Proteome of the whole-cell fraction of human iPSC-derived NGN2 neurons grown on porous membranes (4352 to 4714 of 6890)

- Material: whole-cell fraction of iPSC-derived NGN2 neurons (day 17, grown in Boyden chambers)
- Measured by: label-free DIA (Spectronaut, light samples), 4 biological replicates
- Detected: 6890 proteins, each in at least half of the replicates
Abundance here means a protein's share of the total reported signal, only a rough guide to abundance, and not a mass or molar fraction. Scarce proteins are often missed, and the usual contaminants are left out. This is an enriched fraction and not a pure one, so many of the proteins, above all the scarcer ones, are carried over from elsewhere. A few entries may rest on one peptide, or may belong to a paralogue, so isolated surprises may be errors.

4352. Nuclear receptor subfamily 6 group A member 1 (NR6A1); 18 ppm
4353. Glucose-6-phosphatase 3 (G6PC3); 18 ppm
4354. Mitochondrial import receptor subunit TOM40B (TOMM40L); 18 ppm
4355. Mitochondrial S-adenosylmethionine carrier protein (SLC25A26); 18 ppm
4356. Dystrobrevin alpha (DTNA); 18 ppm
4357. Sorcin (SRI); 18 ppm
4358. Dedicator of cytokinesis protein 11 (DOCK11); 18 ppm
4359. Vacuolar fusion protein MON1 homolog A (MON1A); 18 ppm
4360. Dynactin subunit 6 (DCTN6); 18 ppm
4361. Mitogen-activated protein kinase 14 (MAPK14); 18 ppm
4362. Cerebral cavernous malformations 2 protein (CCM2); 18 ppm
4363. Rac GTPase-activating protein 1 (RACGAP1); 18 ppm
4364. NCK-interacting protein with SH3 domain (NCKIPSD); 18 ppm
4365. Probable glutathione peroxidase 8 (GPX8); 18 ppm
4366. DENN domain-containing protein 10 (DENND10); 18 ppm
4367. Girdin (CCDC88A); 18 ppm
4368. Condensin complex subunit 2 (NCAPH); 18 ppm
4369. Protein THEM6 (THEM6); 18 ppm
4370. Ketosamine-3-kinase (FN3KRP); 18 ppm
4371. Nuclear transcription factor Y subunit gamma (NFYC); 18 ppm
4372. Jupiter microtubule associated homolog 2 (JPT2); 18 ppm
4373. Tubby protein homolog (TUB); 18 ppm
4374. Large ribosomal subunit protein bL33m (MRPL33); 18 ppm
4375. Disintegrin and metalloproteinase domain-containing protein 22 (ADAM22); 18 ppm
4376. DmX-like protein 1 (DMXL1); 18 ppm
4377. Sodium bicarbonate cotransporter 3 (SLC4A7); 18 ppm
4378. Sedoheptulokinase (SHPK); 18 ppm
4379. Protein O-mannosyl-transferase 2 (POMT2); 18 ppm
4380. Solute carrier family 12 member 7 (SLC12A7); 18 ppm
4381. WD repeat-containing protein 54 (WDR54); 18 ppm
4382. Clathrin light chain B (CLTB); 18 ppm
4383. Zinc finger CCCH domain-containing protein 18 (ZC3H18); 18 ppm
4384. PRKC apoptosis WT1 regulator protein (PAWR); 18 ppm
4385. Solute carrier family 23 member 2 (SLC23A2); 18 ppm
4386. Proline-rich protein PRCC (PRCC); 18 ppm
4387. Zinc finger protein 281 (ZNF281); 18 ppm
4388. Plasma membrane calcium-transporting ATPase 4 (ATP2B4); 18 ppm
4389. GMP reductase 2 (GMPR2); 18 ppm
4390. Amyloid beta precursor like protein 2 (APLP2); 18 ppm
4391. Mitogen-activated protein kinase kinase kinase kinase 3 (MAP4K3); 18 ppm
4392. RNA-binding protein with multiple splicing (RBPMS); 18 ppm
4393. Teneurin-3 (TENM3); 18 ppm
4394. Kynurenine/alpha-aminoadipate aminotransferase, mitochondrial (AADAT); 18 ppm
4395. Prolyl 4-hydroxylase subunit alpha-2 (P4HA2); 18 ppm
4396. Pogo transposable element with ZNF domain (POGZ); 18 ppm
4397. Bromodomain adjacent to zinc finger domain protein 2A (BAZ2A); 18 ppm
4398. Mediator of RNA polymerase II transcription subunit 17 (MED17); 18 ppm
4399. Disintegrin and metalloproteinase domain-containing protein 11 (ADAM11); 18 ppm
4400. Diphosphoinositol polyphosphate phosphohydrolase 2 (NUDT4); 18 ppm
4401. Glucosamine-6-phosphate deaminase 2 (GNPDA2); 18 ppm
4402. Protein ELYS (AHCTF1); 18 ppm
4403. Liprin-alpha-1 (PPFIA1); 18 ppm
4404. Metal transporter CNNM3 (CNNM3); 18 ppm
4405. GTP-binding protein 10 (GTPBP10); 18 ppm
4406. C-Jun-amino-terminal kinase-interacting protein 3 (MAPK8IP3); 18 ppm
4407. MAP/microtubule affinity-regulating kinase 4 (MARK4); 18 ppm
4408. Sec1 family domain-containing protein 2 (SCFD2); 18 ppm
4409. Structural maintenance of chromosomes protein 2 (SMC2); 18 ppm
4410. Integrator complex assembly factor BRAT1 (BRAT1); 18 ppm
4411. Palmitoyl thioesterase CPT1C (CPT1C); 18 ppm
4412. Pumilio homolog 3 (PUM3); 18 ppm
4413. Protein RRP5 homolog (PDCD11); 18 ppm
4414. Keratinocyte-associated transmembrane protein 2 (KCT2); 18 ppm
4415. General transcription factor IIH subunit 4 (GTF2H4); 18 ppm
4416. TGF-beta-activated kinase 1 and MAP3K7-binding protein 1 (TAB1); 18 ppm
4417. Lys-63-specific deubiquitinase BRCC36 (BRCC3); 18 ppm
4418. ER membrane protein complex subunit 8 (EMC8); 18 ppm
4419. Zinc finger Y-chromosomal protein (ZFY/ZFX); 18 ppm
4420. Nebulette (NEBL); 18 ppm
4421. 3'-5' RNA helicase YTHDC2 (YTHDC2); 18 ppm
4422. Transcription initiation factor TFIID subunit 9 (TAF9); 18 ppm
4423. Lysine-specific demethylase 9 (RSBN1); 18 ppm
4424. Elongin-C (ELOC); 18 ppm
4425. Nucleoporin NDC1 (NDC1); 18 ppm
4426. Pituitary-specific positive transcription factor 1 (POU1F1); 18 ppm
4427. Queuine tRNA-ribosyltransferase accessory subunit 2 (QTRT2); 18 ppm
4428. E3 ubiquitin-protein ligase RING1 (RING1); 18 ppm
4429. Splicing factor C9orf78 (C9orf78); 18 ppm
4430. TGF-beta receptor type-1 (TGFBR1); 18 ppm
4431. Peptidyl-prolyl cis-trans isomerase FKBP9 (FKBP9); 18 ppm
4432. Protein ABHD13 (ABHD13); 18 ppm
4433. Calcium uptake protein 3, mitochondrial (MICU3); 18 ppm
4434. tRNA (guanine-N(7)-)-methyltransferase (METTL1); 18 ppm
4435. Guided entry of tail-anchored proteins factor CAMLG (CAMLG); 18 ppm
4436. Origin recognition complex subunit 5 (ORC5); 18 ppm
4437. Clavesin-1 (CLVS1); 18 ppm
4438. Leucine-rich repeat and fibronectin type-III domain-containing protein 5 (LRFN5); 18 ppm
4439. E3 ubiquitin-protein ligase ZNRF1 (ZNRF1); 18 ppm
4440. RNA-binding protein 34 (RBM34); 18 ppm
4441. Formin-binding protein 4 (FNBP4); 18 ppm
4442. Actin-binding protein WASF2 (WASF2); 18 ppm
4443. Zinc finger protein 608 (ZNF608); 18 ppm, detected in 3 of 4
4444. Inner centromere protein (INCENP); 18 ppm
4445. Barrier-to-autointegration factor (BANF1); 18 ppm
4446. Small ubiquitin-related modifier 1 (SUMO1); 18 ppm
4447. Oxidized purine nucleoside triphosphate hydrolase (NUDT1); 18 ppm
4448. Dual specificity mitogen-activated protein kinase kinase 2 (MAP2K2); 18 ppm
4449. Calpain-5 (CAPN5); 18 ppm
4450. Protein spire homolog 1 (SPIRE1); 18 ppm
4451. Ras/Rap GTPase-activating protein SynGAP (SYNGAP1); 18 ppm
4452. Protein O-mannosyl-transferase 1 (POMT1); 18 ppm
4453. Serine/Arginine-related protein 53 (RSRC1); 18 ppm
4454. Band 4.1-like protein 5 (EPB41L5); 18 ppm
4455. POU domain, class 3, transcription factor 1 (POU3F1); 18 ppm
4456. Histone-binding protein RBBP7 (RBBP7); 18 ppm
4457. BCLAF1 and THRAP3 family member 3 (BCLAF3); 18 ppm
4458. Translation factor GUF1, mitochondrial (GUF1); 18 ppm
4459. Testican-3 (SPOCK3); 18 ppm
4460. Condensin complex subunit 1 (NCAPD2); 17 ppm
4461. Intraflagellar transport protein 140 homolog (IFT140); 17 ppm
4462. Eukaryotic translation initiation factor 4E type 2 (EIF4E2); 17 ppm
4463. ATP synthase F(1) complex subunit delta, mitochondrial (ATP5F1D); 17 ppm
4464. Rho GTPase-activating protein 33 (ARHGAP33); 17 ppm
4465. Coiled-coil domain-containing protein 85C (CCDC85C); 17 ppm
4466. Solute carrier family 25 member 44 (SLC25A44); 17 ppm
4467. Serine palmitoyltransferase 1 (SPTLC1); 17 ppm
4468. Peptidyl-tRNA hydrolase (PTRH1); 17 ppm
4469. Tectonin beta-propeller repeat-containing protein 1 (TECPR1); 17 ppm
4470. Polycomb protein EED (EED); 17 ppm
4471. Neurofibromin (NF1); 17 ppm
4472. Plexin-A2 (PLXNA2); 17 ppm
4473. E3 ubiquitin-protein ligase RBBP6 (RBBP6); 17 ppm
4474. Chromobox protein homolog 8 (CBX8); 17 ppm
4475. Caskin-1 (CASKIN1); 17 ppm
4476. ATPase family AAA domain-containing protein 3B (ATAD3B); 17 ppm
4477. Serpin B8 (SERPINB8); 17 ppm
4478. Semaphorin-6D (SEMA6D); 17 ppm
4479. Cysteine protease ATG4B (ATG4B); 17 ppm
4480. Large ribosomal subunit protein bL20m (MRPL20); 17 ppm
4481. Ubiquilin-4 (UBQLN4); 17 ppm
4482. Single-stranded DNA-binding protein 3 (SSBP3); 17 ppm
4483. Synemin (SYNM); 17 ppm
4484. Basal cell adhesion molecule (BCAM); 17 ppm
4485. Integrator complex subunit 9 (INTS9); 17 ppm
4486. Serine/threonine-protein kinase DCLK2 (DCLK2); 17 ppm
4487. Arginine-hydroxylase NDUFAF5, mitochondrial (NDUFAF5); 17 ppm
4488. LYR motif-containing protein 2 (LYRM2); 17 ppm
4489. eIF-2-alpha kinase GCN2 (EIF2AK4); 17 ppm
4490. Cytosolic 5'-nucleotidase 3A (NT5C3A); 17 ppm
4491. G patch domain-containing protein 1 (GPATCH1); 17 ppm
4492. Type 2 phosphatidylinositol 4,5-bisphosphate 4-phosphatase (PIP4P2); 17 ppm
4493. BAG family molecular chaperone regulator 3 (BAG3); 17 ppm
4494. Disintegrin and metalloproteinase domain-containing protein 17 (ADAM17); 17 ppm
4495. Biotinidase (BTD); 17 ppm
4496. Leucine-rich repeat and calponin homology domain-containing protein 2 (LRCH2); 17 ppm
4497. Platelet-activating factor acetylhydrolase 2, cytoplasmic (PAFAH2); 17 ppm
4498. Cathepsin Z (CTSZ); 17 ppm, detected in 3 of 4
4499. Replication protein A 70 kDa DNA-binding subunit (RPA1); 17 ppm
4500. Malonyl-CoA decarboxylase, mitochondrial (MLYCD); 17 ppm
4501. RNA-binding protein NOB1 (NOB1); 17 ppm
4502. Histone acetyltransferase KAT7 (KAT7); 17 ppm
4503. Hypermethylated in cancer 2 protein (HIC2); 17 ppm
4504. Coiled-coil domain-containing protein 86 (CCDC86); 17 ppm
4505. EH domain-binding protein 1 (EHBP1); 17 ppm
4506. Constitutive coactivator of PPAR-gamma-like protein 2 (FAM120C); 17 ppm
4507. Diacylglycerol O-acyltransferase 1 (DGAT1); 17 ppm
4508. Rho guanine nucleotide exchange factor 11 (ARHGEF11); 17 ppm
4509. Spliceosome-associated protein CWC15 homolog (CWC15); 17 ppm
4510. Polypeptide N-acetylgalactosaminyltransferase 1 (GALNT1); 17 ppm
4511. Regulation of nuclear pre-mRNA domain-containing protein 2 (RPRD2); 17 ppm
4512. Ribosome production factor 1 (RPF1); 17 ppm
4513. Rho GTPase-activating protein 5 (ARHGAP5); 17 ppm
4514. EF-hand domain-containing protein D2 (EFHD2); 17 ppm
4515. Sterile alpha motif domain-containing protein 14 (SAMD14); 17 ppm
4516. Noelin (OLFM1); 17 ppm
4517. Kinase suppressor of Ras 1 (KSR1); 17 ppm
4518. Delta-aminolevulinic acid dehydratase (ALAD); 17 ppm
4519. Kynurenine--oxoglutarate transaminase 1 (KYAT1); 17 ppm
4520. Tetraspanin-13 (TSPAN13); 17 ppm
4521. Small integral membrane protein 20 (SMIM20); 17 ppm
4522. MICOS complex subunit MIC10 (MICOS10); 17 ppm
4523. Ephrin-B1 (EFNB1); 17 ppm
4524. R3H and coiled-coil domain-containing protein 1 (R3HCC1); 17 ppm
4525. Ribonucleoside-diphosphate reductase subunit M2 B (RRM2B); 17 ppm
4526. Bromodomain-containing protein 2 (BRD2); 17 ppm
4527. Vacuolar protein-sorting-associated protein 25 (VPS25); 17 ppm
4528. Kinesin-like protein KIF7 (KIF7); 17 ppm
4529. Transcription initiation factor TFIID subunit 5 (TAF5); 17 ppm
4530. MAP kinase-activated protein kinase 3 (MAPKAPK3); 17 ppm, detected in 3 of 4
4531. Ubiquilin-2 (UBQLN2); 17 ppm
4532. Transcriptional regulator QRICH1 (QRICH1); 17 ppm
4533. Germinal-center associated nuclear protein (MCM3AP); 17 ppm
4534. Glutaminyl-peptide cyclotransferase-like protein (QPCTL); 17 ppm
4535. Synaptic vesicle glycoprotein 2B (SV2B); 17 ppm
4536. Guanine nucleotide-binding protein subunit beta-like protein 1 (GNB1L); 17 ppm
4537. Methionine synthase (MTR); 17 ppm
4538. Cortactin-binding protein 2 (CTTNBP2); 17 ppm
4539. Serine/threonine-protein kinase TAO3 (TAOK3); 17 ppm
4540. Polycystin-2 (PKD2); 17 ppm, detected in 3 of 4
4541. Exocyst complex component 6B (EXOC6B); 17 ppm
4542. Small COPII coat GTPase SAR1B (SAR1B); 17 ppm
4543. Zyxin (ZYX); 17 ppm
4544. Signal transducer and activator of transcription 1-alpha/beta (STAT1); 17 ppm
4545. DNA polymerase delta subunit 2 (POLD2); 17 ppm
4546. Peflin (PEF1); 17 ppm
4547. Phosphatidylserine decarboxylase proenzyme, mitochondrial (PISD); 17 ppm
4548. Anaphase-promoting complex subunit 4 (ANAPC4); 17 ppm
4549. Mitogen-activated protein kinase kinase kinase 7 (MAP3K7); 17 ppm
4550. Mitochondrial transcription rescue factor 1 (MTRES1); 17 ppm
4551. Something about silencing protein 10 (UTP3); 17 ppm
4552. C-type mannose receptor 2 (MRC2); 17 ppm
4553. Coiled-coil domain-containing protein 134 (CCDC134); 17 ppm
4554. Mitochondrial potassium channel ATP-binding subunit (ABCB8); 17 ppm
4555. Sodium-coupled neutral amino acid transporter 7 (SLC38A7); 17 ppm
4556. E3 ubiquitin-protein ligase ZNF598 (ZNF598); 17 ppm
4557. Ras-related GTP-binding protein A (RRAGA); 17 ppm
4558. Late secretory pathway protein AVL9 homolog (AVL9); 17 ppm
4559. Acyl-CoA dehydrogenase family member 10 (ACAD10); 17 ppm
4560. Large ribosomal subunit protein uL14m (MRPL14); 17 ppm
4561. Rho GTPase-activating protein 21 (ARHGAP21); 17 ppm
4562. AN1-type zinc finger protein 1 (ZFAND1); 17 ppm
4563. Elongin-A (ELOA); 17 ppm
4564. MRG/MORF4L-binding protein (MRGBP); 17 ppm
4565. Alpha-ketoglutarate-dependent dioxygenase alkB homolog 7, mitochondrial (ALKBH7); 17 ppm
4566. Melanoma-associated antigen D4 (MAGED4); 17 ppm
4567. Protein unc-119 homolog A (UNC119); 17 ppm
4568. RNA-binding E3 ubiquitin-protein ligase MEX3C (MEX3C); 17 ppm
4569. ATPase family AAA domain-containing protein 2B (ATAD2B); 17 ppm
4570. NADH dehydrogenase [ubiquinone] 1 subunit C2 (NDUFC2); 17 ppm
4571. Junctional adhesion molecule B (JAM2); 17 ppm, detected in 3 of 4
4572. Sialate O-acetylesterase (SIAE); 17 ppm
4573. Ral guanine nucleotide dissociation stimulator-like 2 (RGL2); 17 ppm
4574. Signal transducer and activator of transcription 5B (STAT5B); 17 ppm
4575. Tumor suppressor candidate 2 (TUSC2); 17 ppm
4576. Signal transducing adapter molecule 1 (STAM); 17 ppm
4577. Serine/threonine-protein kinase B-raf (BRAF); 17 ppm
4578. NADH dehydrogenase [ubiquinone] 1 alpha subcomplex subunit 3 (NDUFA3); 17 ppm
4579. Vitamin K-dependent gamma-carboxylase (GGCX); 17 ppm
4580. ADP-ribosylation factor GTPase-activating protein 1 (ARFGAP1); 17 ppm
4581. HBS1-like protein (HBS1L); 17 ppm
4582. 1-acyl-sn-glycerol-3-phosphate acyltransferase gamma (AGPAT3); 17 ppm
4583. Fibroblast growth factor 2 (FGF2); 17 ppm
4584. G protein-coupled receptor kinase 5 (GRK5); 17 ppm
4585. Origin recognition complex subunit 4 (ORC4); 17 ppm
4586. Succinate dehydrogenase [ubiquinone] cytochrome b small subunit, mitochondrial (SDHD); 17 ppm
4587. Transmembrane protein 120A (TMEM120A); 17 ppm
4588. E3 ubiquitin-protein ligase UHRF1 (UHRF1); 17 ppm
4589. G-protein coupled receptor family C group 5 member B (GPRC5B); 17 ppm
4590. Glutamate receptor-interacting protein 1 (GRIP1); 17 ppm
4591. Probable ATP-dependent RNA helicase DHX35 (DHX35); 17 ppm
4592. Syntabulin (SYBU); 17 ppm
4593. DCN1-like protein 1 (DCUN1D1); 16 ppm
4594. Regulator of G-protein signaling 12 (RGS12); 16 ppm
4595. Histone-lysine N-methyltransferase NSD2 (NSD2); 16 ppm
4596. AT-rich interactive domain-containing protein 3A (ARID3A); 16 ppm
4597. CD2-associated protein (CD2AP); 16 ppm
4598. Protein Niban 2 (NIBAN2); 16 ppm
4599. Ras-related protein Rab-30 (RAB30); 16 ppm
4600. U1 small nuclear ribonucleoprotein C (SNRPC); 16 ppm
4601. Serpin B6 (SERPINB6); 16 ppm
4602. Geranylgeranyl pyrophosphate synthase (GGPS1); 16 ppm
4603. Adenylate cyclase type 6 (ADCY6); 16 ppm
4604. STAM-binding protein (STAMBP); 16 ppm
4605. Ergosterol biosynthetic protein 28 homolog (ERG28); 16 ppm
4606. Poliovirus receptor (PVR); 16 ppm
4607. Glycerophosphocholine phosphodiesterase GPCPD1 (GPCPD1); 16 ppm
4608. Golgin subfamily A member 7B (GOLGA7B); 16 ppm
4609. Ligand-dependent corepressor (LCOR); 16 ppm
4610. PTB domain-containing engulfment adapter protein 1 (GULP1); 16 ppm, detected in 3 of 4
4611. Serine/threonine-protein kinase 25 (STK25); 16 ppm
4612. RUN domain-containing protein 3B (RUNDC3B); 16 ppm
4613. Gasdermin-E (GSDME); 16 ppm
4614. Phosphatidylinositol 4,5-bisphosphate 5-phosphatase A (INPP5J); 16 ppm
4615. Acylphosphatase-1 (ACYP1); 16 ppm
4616. 2-iminobutanoate/2-iminopropanoate deaminase (RIDA); 16 ppm
4617. Ubiquitin carboxyl-terminal hydrolase 48 (USP48); 16 ppm
4618. NAD-dependent protein deacylase sirtuin-6 (SIRT6); 16 ppm
4619. Protein unc-13 homolog A (UNC13A); 16 ppm
4620. Serine protease HTRA1 (HTRA1); 16 ppm
4621. GATOR1 complex protein NPRL3 (NPRL3); 16 ppm
4622. Cytochrome c oxidase subunit 6C (COX6C); 16 ppm
4623. Mitochondrial peptide methionine sulfoxide reductase (MSRA); 16 ppm
4624. tRNA (34-2'-O)-methyltransferase regulator WDR6 (WDR6); 16 ppm
4625. Protein NDRG1 (NDRG1); 16 ppm
4626. Voltage-dependent N-type calcium channel subunit alpha-1B (CACNA1B); 16 ppm
4627. Vesicular glutamate transporter 2 (SLC17A6); 16 ppm
4628. Apical junction component 1 homolog (AJM1); 16 ppm
4629. Galactose mutarotase (GALM); 16 ppm
4630. Tetratricopeptide repeat protein 9A (TTC9); 16 ppm
4631. GRB10-interacting GYF protein 2 (GIGYF2); 16 ppm
4632. Uncharacterized protein FLJ45252 (Q6ZSR9); 16 ppm
4633. Calpastatin (CAST); 16 ppm
4634. Ribonuclease P protein subunit p29 (POP4); 16 ppm
4635. Nucleolar complex protein 3 homolog (NOC3L); 16 ppm
4636. D-2-hydroxyglutarate dehydrogenase, mitochondrial (D2HGDH); 16 ppm
4637. E3 SUMO-protein ligase CBX4 (CBX4); 16 ppm
4638. Protein PTHB1 (BBS9); 16 ppm, detected in 3 of 4
4639. Glutamine synthetase (GLUL); 16 ppm
4640. Gigaxonin (GAN); 16 ppm
4641. Ubiquitin-conjugating enzyme E2 S (UBE2S); 16 ppm
4642. DNA polymerase beta (POLB); 16 ppm
4643. E3 ubiquitin-protein ligase HECTD1 (HECTD1); 16 ppm
4644. Bridge-like lipid transfer protein family member 3A (BLTP3A); 16 ppm
4645. Retinoid-inducible serine carboxypeptidase (SCPEP1); 16 ppm
4646. Copine-8 (CPNE8/CPNE9/CPNE5); 16 ppm
4647. Vertnin (VRTN); 16 ppm, detected in 3 of 4
4648. Ras GTPase-activating protein nGAP (RASAL2); 16 ppm
4649. MKI67 FHA domain-interacting nucleolar phosphoprotein (NIFK); 16 ppm
4650. Sideroflexin-4 (SFXN4); 16 ppm
4651. BTB/POZ domain-containing protein KCTD1 (KCTD1); 16 ppm
4652. Thioredoxin reductase 2, mitochondrial (TXNRD2); 16 ppm
4653. Potassium voltage-gated channel subfamily B member 1 (KCNB1); 16 ppm
4654. (3R)-3-hydroxyacyl-CoA dehydrogenase (HSD17B8); 16 ppm
4655. Oxysterol-binding protein-related protein 6 (OSBPL6); 16 ppm
4656. Cell surface glycoprotein MUC18 (MCAM); 16 ppm
4657. Trophoblast glycoprotein (TPBG); 16 ppm
4658. EH domain-containing protein 4 (EHD4); 16 ppm
4659. Ceramide glucosyltransferase (UGCG); 16 ppm
4660. Claudin domain-containing protein 1 (CLDND1); 16 ppm
4661. Macoilin (MACO1); 16 ppm
4662. Sodium- and chloride-dependent glycine transporter 1 (SLC6A9); 16 ppm
4663. Microsomal triglyceride transfer protein large subunit (MTTP); 16 ppm
4664. WD repeat domain phosphoinositide-interacting protein 3 (WDR45B); 16 ppm
4665. Telomerase RNA component interacting RNase (TRIR); 16 ppm
4666. Caspase-9 (CASP9); 16 ppm
4667. Prostaglandin reductase 1 (PTGR1); 16 ppm
4668. Tyrosine-protein phosphatase non-receptor type substrate 1 (SIRPA); 16 ppm
4669. BAG family molecular chaperone regulator 1 (BAG1); 16 ppm
4670. Aftiphilin (AFTPH); 16 ppm
4671. Charged multivesicular body protein 4a (CHMP4A); 16 ppm
4672. WW domain-containing adapter protein with coiled-coil (WAC); 16 ppm
4673. Hydroxysteroid dehydrogenase-like protein 2 (HSDL2); 16 ppm
4674. TAF6-like RNA polymerase II p300/CBP-associated factor-associated factor 65 kDa subunit 6L (TAF6L); 16 ppm
4675. Sodium/hydrogen exchanger 1 (SLC9A1); 16 ppm
4676. Kelch-like protein 22 (KLHL22); 16 ppm
4677. CCR4-NOT transcription complex subunit 10 (CNOT10); 16 ppm
4678. Pyridoxal-dependent decarboxylase domain-containing protein 1 (PDXDC1); 16 ppm
4679. Thioredoxin, mitochondrial (TXN2); 16 ppm
4680. Thiol S-methyltransferase TMT1A (TMT1A); 16 ppm
4681. F-box/LRR-repeat protein 18 (FBXL18); 16 ppm
4682. Peroxisomal sarcosine oxidase (PIPOX); 16 ppm
4683. Ras-related protein Rab-7L1 (RAB29/RAB38/RAB32); 16 ppm, detected in 3 of 4
4684. Protein archease (ZBTB8OS); 16 ppm
4685. Partitioning defective 3 homolog (PARD3); 16 ppm
4686. E3 SUMO-protein ligase PIAS2 (PIAS2); 16 ppm
4687. ATP-dependent RNA helicase DHX8 (DHX8); 16 ppm
4688. Heterogeneous nuclear ribonucleoprotein U-like protein 1 (HNRNPUL1); 16 ppm
4689. RNA-binding protein FXR1 (FXR1); 16 ppm
4690. Pachytene checkpoint protein 2 homolog (TRIP13); 16 ppm
4691. Ras GTPase-activating protein 2 (RASA2); 16 ppm
4692. Single-strand selective monofunctional uracil DNA glycosylase (SMUG1); 16 ppm
4693. Junctional adhesion molecule C (JAM3); 16 ppm
4694. Melanocyte protein PMEL (PMEL); 16 ppm
4695. Vam6/Vps39-like protein (VPS39); 16 ppm
4696. Rho GTPase-activating protein 28 (ARHGAP28); 16 ppm
4697. Sodium/calcium exchanger 2 (SLC8A2); 16 ppm
4698. UPF0488 protein C8orf33 (C8orf33); 16 ppm, detected in 3 of 4
4699. Centrosomal protein 43 (CEP43); 16 ppm
4700. RNA polymerase II subunit A C-terminal domain phosphatase SSU72 (SSU72); 16 ppm
4701. Sister chromatid cohesion protein PDS5 homolog A (PDS5A); 16 ppm
4702. Importin-13 (IPO13); 16 ppm
4703. Syntaxin-10 (STX10); 16 ppm, detected in 3 of 4
4704. Sodium/myo-inositol cotransporter (SLC5A3); 16 ppm
4705. 26S proteasome non-ATPase regulatory subunit 9 (PSMD9); 16 ppm
4706. UDP-N-acetylhexosamine pyrophosphorylase (UAP1); 16 ppm
4707. Sex comb on midleg-like protein 2 (SCML2); 16 ppm
4708. Tetratricopeptide repeat protein 22 (TTC22); 16 ppm
4709. Nuclear receptor subfamily 2 group F member 6 (NR2F6); 16 ppm
4710. Mitochondrial antiviral-signaling protein (MAVS); 16 ppm
4711. Zinc-regulated GTPase metalloprotein activator 1B (ZNG1B); 16 ppm
4712. Cyclin-dependent kinase 6 (CDK6); 16 ppm
4713. 1-phosphatidylinositol 3-phosphate 5-kinase (PIKFYVE); 16 ppm
4714. Long-chain-fatty-acid--CoA ligase 6 (ACSL6); 16 ppm